## Danio rerio tpmt (Probable thiopurine S-methyltransferase)

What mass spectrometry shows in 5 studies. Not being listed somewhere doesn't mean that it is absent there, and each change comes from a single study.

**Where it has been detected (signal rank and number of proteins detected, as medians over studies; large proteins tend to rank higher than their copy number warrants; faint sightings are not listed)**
* retina — rank 300 of 1300 (1 study)
* liver — rank 800 of 5200 (1 study)
* sperm — rank 1600 of 4700 (1 study)
* embryo — rank 2800 of 7700 (1 study)

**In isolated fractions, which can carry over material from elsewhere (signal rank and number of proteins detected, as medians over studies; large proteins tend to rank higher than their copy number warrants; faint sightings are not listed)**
* lens, cortex — rank 310 of 1600 (1 study)
* lens, nucleus — rank 440 of 1500 (1 study)